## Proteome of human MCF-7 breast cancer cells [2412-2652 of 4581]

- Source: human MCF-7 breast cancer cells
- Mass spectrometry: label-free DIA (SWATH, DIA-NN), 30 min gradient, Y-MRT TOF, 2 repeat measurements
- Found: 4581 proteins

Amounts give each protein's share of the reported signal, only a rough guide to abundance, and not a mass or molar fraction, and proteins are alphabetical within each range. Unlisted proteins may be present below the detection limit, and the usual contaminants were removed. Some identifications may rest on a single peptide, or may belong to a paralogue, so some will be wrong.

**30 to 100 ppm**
Acetoacetyl-CoA synthetase (AACS); Alpha- and gamma-adaptin-binding protein p34 (AAGAB); Putative protein-lysine deacylase ABHD14B (ABHD14B); Abl interactor 1 (ABI1); Malonate--CoA ligase ACSF3, mitochondrial (ACSF3); Alpha-adducin (ADD1); Adipogenesis regulatory factor (ADIRF); N(4)-(beta-N-acetylglucosaminyl)-L-asparaginase (AGA); Aldehyde dehydrogenase family 16 member A1 (ALDH16A1); RNA demethylase ALKBH5 (ALKBH5); Anaphase-promoting complex subunit 4 (ANAPC4); Ankyrin-3 (ANK3); Rabankyrin-5 (ANKFY1); AP-1 complex subunit gamma-like 2 (AP1G2); ADP-ribosylation factor-like protein 6-interacting protein 4 (ARL6IP4); Armadillo repeat-containing protein 6 (ARMC6); Armadillo repeat-containing protein 8 (ARMC8); Endoplasmic reticulum transmembrane helix translocase (ATP13A1); V-type proton ATPase subunit d 1 (ATP6V0D1); Apoptosis regulator Bcl-2 (BCL2); Serine hydrolase BPHL (BPHL); Protein BRICK1 (BRK1); UPF0488 protein C8orf33 (C8orf33); Carbonic anhydrase 12 (CA12); Calmodulin-regulated spectrin-associated protein 3 (CAMSAP3); Cell division cycle protein 16 homolog (CDC16); Chromodomain Y-like protein (CDYL); Chromodomain-helicase-DNA-binding protein 1-like (CHD1L); Charged multivesicular body protein 4a (CHMP4A); Cytosolic iron-sulfur assembly component 2A (CIAO2A).
CCR4-NOT transcription complex subunit 3 (CNOT3); Cytochrome c oxidase assembly factor 7 (COA7); Coilin (COIL); Cleavage and polyadenylation specificity factor subunit 2 (CPSF2); Cyclic AMP-responsive element-binding protein 1 (CREB1); Protein CUSTOS (CUSTOS); D-2-hydroxyglutarate dehydrogenase, mitochondrial (D2HGDH); Drebrin-like protein (DBNL); Dynactin subunit 4 (DCTN4); Probable ATP-dependent RNA helicase DDX52 (DDX52); Dehydrogenase/reductase SDR family member 7 (DHRS7); DnaJ homolog subfamily C member 10 (DNAJC10); Dynamin-1 (DNM1); Dipeptidyl peptidase 2 (DPP7); Dipeptidyl peptidase 9 (DPP9); D-aminoacyl-tRNA deacylase 1 (DTD1); Dymeclin (DYM); Histone-lysine N-methyltransferase EHMT2 (EHMT2); Eukaryotic translation initiation factor 3 subunit J (EIF3J); ELMO domain-containing protein 2 (ELMOD2); EPM2A-interacting protein 1 (EPM2AIP1); Ergosterol biosynthetic protein 28 homolog (ERG28); Exocyst complex component 1 (EXOC1); Constitutive coactivator of PPAR-gamma-like protein 2 (FAM120C); Protein FAM50A (FAM50A); Protein FAM83B (FAM83B); F-box only protein 4 (FBXO4); Tissue alpha-L-fucosidase (FUCA1); Polypeptide N-acetylgalactosaminyltransferase 3 (GALNT3); Transcriptional repressor p66-beta (GATAD2B).
Glutamate--cysteine ligase regulatory subunit (GCLM); Elongation factor G, mitochondrial (GFM1); GH3 domain-containing protein (GHDC); Glycosyltransferase 8 domain-containing protein 1 (GLT8D1); Guanine nucleotide-binding protein G(I)/G(S)/G(O) subunit gamma-12 (GNG12); Golgi phosphoprotein 3 (GOLPH3); G-patch domain and KOW motifs-containing protein (GPKOW); Glyoxylate reductase/hydroxypyruvate reductase (GRHPR); Progranulin (GRN); Glycogen synthase kinase-3 beta (GSK3B); Transcription initiation factor IIA subunit 1 (GTF2A1); General transcription factor 3C polypeptide 4 (GTF3C4); GTP-binding protein 10 (GTPBP10); Guanylate kinase (GUK1); Beta-glucuronidase (GUSB); 2-hydroxyacyl-CoA lyase 1 (HACL1); 5'-deoxynucleotidase HDDC2 (HDDC2); Haloacid dehalogenase-like hydrolase domain-containing protein 2 (HDHD2); E3 ubiquitin-protein ligase HECTD1 (HECTD1); Adenosine 5'-monophosphoramidase HINT2 (HINT2); Isocitrate dehydrogenase [NAD] subunit beta, mitochondrial (IDH3B); Isocitrate dehydrogenase [NAD] subunit gamma, mitochondrial (IDH3G); Gamma-interferon-inducible lysosomal thiol reductase (IFI30); Intraflagellar transport protein 27 homolog (IFT27); Cation-independent mannose-6-phosphate receptor (IGF2R); NF-kappa-B essential modulator (IKBKG); Integrin-linked kinase-associated serine/threonine phosphatase 2C (ILKAP); Inositol monophosphatase 1 (IMPA1); Integrator complex subunit 11 (INTS11); Importin-8 (IPO8).
Interferon regulatory factor 2-binding protein 1 (IRF2BP1); Kinesin-like protein KIFC1 (KIFC1); Kynurenine--oxoglutarate transaminase 3 (KYAT3); Lysocardiolipin acyltransferase 1 (LCLAT1); LIM domain and actin-binding protein 1 (LIMA1); VIP36-like protein (LMAN2L); Putative RNA-binding protein Luc7-like 1 (LUC7L); LysM and putative peptidoglycan-binding domain-containing protein 2 (LYSMD2); m-AAA protease-interacting protein 1, mitochondrial (MAIP1); Alpha-mannosidase 2 (MAN2A1); Membrane-bound acylglycerophosphatidylinositol O-acyltransferase MBOAT7 (MBOAT7); Malonyl-CoA-acyl carrier protein transacylase, mitochondrial (MCAT); Mediator of DNA damage checkpoint protein 1 (MDC1); Mitochondrial intermediate peptidase (MIPEP); MOB-like protein phocein (MOB4); Molybdopterin synthase catalytic subunit (MOCS2); rRNA methyltransferase 3, mitochondrial (MRM3); Large ribosomal subunit protein bL20m (MRPL20); Small ribosomal subunit protein mS40 (MRPS18B); Metastasis-associated protein MTA3 (MTA3); Mitochondrial carrier homolog 1 (MTCH1); Unconventional myosin-Va (MYO5A); Unconventional myosin-VI (MYO6); Condensin complex subunit 3 (NCAPG); NADH dehydrogenase [ubiquinone] 1 subunit C2, isoform 2 (NDUFC2-KCTD14/NDUFC2); NADH dehydrogenase [ubiquinone] iron-sulfur protein 5 (NDUFS5); Adaptin ear-binding coat-associated protein 1 (NECAP1); Negative elongation factor E (NELFE); MKI67 FHA domain-interacting nucleolar phosphoprotein (NIFK); Protein NipSnap homolog 3A (NIPSNAP3A).
Nucleolar complex protein 4 homolog (NOC4L); Nucleolar protein 6 (NOL6); Polynucleotide 5'-hydroxyl-kinase NOL9 (NOL9); BOS complex subunit NOMO2 (NOMO2); BOS complex subunit NOMO3 (NOMO3/NOMO1/NOMO2); N-terminal Xaa-Pro-Lys N-methyltransferase 1 (NTMT1); Cancer-related nucleoside-triphosphatase (NTPCR); Nucleobindin-2 (NUCB2); Acyl-coenzyme A diphosphatase NUDT19 (NUDT19); Nucleoporin NUP188 (NUP188); Nuclear pore complex protein Nup85 (NUP85); Inositol polyphosphate 5-phosphatase OCRL (OCRL); Oxysterol-binding protein-related protein 9 (OSBPL9); Succinyl-CoA:3-ketoacid coenzyme A transferase 1, mitochondrial (OXCT1); 3-oxoacyl-[acyl-carrier-protein] synthase, mitochondrial (OXSM); Platelet-activating factor acetylhydrolase IB subunit beta (PAFAH1B1); Poly(A)-specific ribonuclease PARN (PARN); Protein polybromo-1 (PBRM1); PCI domain-containing protein 2 (PCID2); Xaa-Pro dipeptidase (PEPD); Polyhomeotic-like protein 3 (PHC3); PITH domain-containing protein 1 (PITHD1); Phosphatidylinositol transfer protein alpha isoform (PITPNA); Procollagen-lysine,2-oxoglutarate 5-dioxygenase 1 (PLOD1); Plexin-B2 (PLXNB2); Pogo transposable element with ZNF domain (POGZ); DNA polymerase delta subunit 3 (POLD3); DNA-directed RNA polymerase I subunit RPA1 (POLR1A); Nuclear envelope pore membrane protein POM 121C (POM121C/POM121); Ribonuclease P protein subunit p29 (POP4).
Peptidyl-prolyl cis-trans isomerase E (PPIE); RelA-associated inhibitor (PPP1R13L); Protein phosphatase 1 regulatory subunit 14B (PPP1R14B); Nuclear inhibitor of protein phosphatase 1 (PPP1R8); Serine/threonine-protein phosphatase 2A 56 kDa regulatory subunit gamma isoform (PPP2R5C); Prolyl endopeptidase (PREP); Protein kinase C delta type (PRKCD); Phosphoribosyl pyrophosphate synthase-associated protein 2 (PRPSAP2); Putative peptidyl-tRNA hydrolase PTRHD1 (PTRHD1); Partner of Y14 and mago (PYM1); Ras-related protein Rab-5B (RAB5B); Rab9 effector protein with kelch motifs (RABEPK); RNA-binding protein 15 (RBM15); RNA-binding protein 27 (RBM27); All-trans-retinol 13,14-reductase (RETSAT); Regulator of G-protein signaling 10 (RGS10); Rhomboid domain-containing protein 2 (RHBDD2); Telomere-associated protein RIF1 (RIF1); Regulator of microtubule dynamics protein 3 (RMDN3); Rho-associated protein kinase 1 (ROCK1); Rho-associated protein kinase 2 (ROCK2); RNA polymerase II-associated protein 3 (RPAP3); Regulation of nuclear pre-mRNA domain-containing protein 2 (RPRD2); Ribosomal protein S6 kinase beta-2 (RPS6KB2); Rhotekin (RTKN); Serine--tRNA ligase, mitochondrial (SARS2); Scavenger receptor class B member 1 (SCARB1); Septin-11 (SEPTIN11); Actin-histidine N-methyltransferase (SETD3); Histone-lysine N-methyltransferase SETD7 (SETD7).
Sphingosine-1-phosphate lyase 1 (SGPL1); Superkiller complex protein 3 (SKIC3); Superkiller complex protein 8 (SKIC8); Sulfate transporter (SLC26A2); Kinetochore protein Spc25 (SPC25); SPRY domain-containing protein 7 (SPRYD7); S1 RNA-binding domain-containing protein 1 (SRBD1); SRSF protein kinase 1 (SRPK1); Serine/arginine-rich splicing factor 2 (SRSF2); RNA polymerase II subunit A C-terminal domain phosphatase SSU72 (SSU72); Cohesin subunit SA-1 (STAG1); STAM-binding protein (STAMBP); Signal-transducing adaptor protein 2 (STAP2); Stomatin (STOM); Striatin-3 (STRN3); Striatin-4 (STRN4); Small ubiquitin-related modifier 1 (SUMO1); SUN domain-containing protein 1 (SUN1); Transcription elongation factor SPT6 (SUPT6H); Surfeit locus protein 6 (SURF6); Synaptojanin-2-binding protein (SYNJ2BP); TGF-beta-activated kinase 1 and MAP3K7-binding protein 1 (TAB1); TBC1 domain family member 9B (TBC1D9B); Probable tRNA(His) guanylyltransferase (THG1L); Protein timeless homolog (TIMELESS); Mitochondrial import inner membrane translocase subunit Tim22 (TIMM22); Protein O-mannosyl-transferase TMTC3 (TMTC3); Torsin-1A (TOR1A); Tumor protein p53-inducible protein 11 (TP53I11); Trafficking protein particle complex subunit 1 (TRAPPC1).
Tripartite motif-containing protein 16 (TRIM16); Zinc finger transcription factor Trps1 (TRPS1); Twinfilin-1 (TWF1); Alpha-taxilin (TXLNA); Thioredoxin, mitochondrial (TXN2); NEDD8-activating enzyme E1 catalytic subunit (UBA3); Ubiquitin-conjugating enzyme E2 G2 (UBE2G2); (E3-independent) E2 ubiquitin-conjugating enzyme (UBE2O); Ubiquitin-conjugating enzyme E2 R2 (UBE2R2); Ubiquitin-like protein 4A (UBL4A); Putative E3 ubiquitin-protein ligase UBR7 (UBR7); UBX domain-containing protein 4 (UBXN4); E3 ubiquitin-protein ligase UHRF1 (UHRF1); Uracil-DNA glycosylase (UNG); Uroporphyrinogen decarboxylase (UROD); Ubiquitin carboxyl-terminal hydrolase 9X (USP9X); Small subunit processome component 20 homolog (UTP20); U3 small nucleolar RNA-associated protein 6 homolog (UTP6); Vesicle-associated membrane protein 7 (VAMP7); Vacuolar protein sorting-associated protein 33B (VPS33B); Vesicle transport through interaction with t-SNAREs homolog 1B (VTI1B); von Willebrand factor A domain-containing protein 8 (VWA8); WD repeat-containing protein 46 (WDR46); Xaa-Pro aminopeptidase 3 (XPNPEP3); Protein YIPF4 (YIPF4); Synaptobrevin homolog YKT6 (YKT6); Zinc finger CCCH domain-containing protein 11A (ZC3H11A); Zinc finger C3HC-type protein 1 (ZC3HC1); Zinc finger RNA-binding protein (ZFR); CAAX prenyl protease 1 homolog (ZMPSTE24).
Zinc finger Ran-binding domain-containing protein 2 (ZRANB2).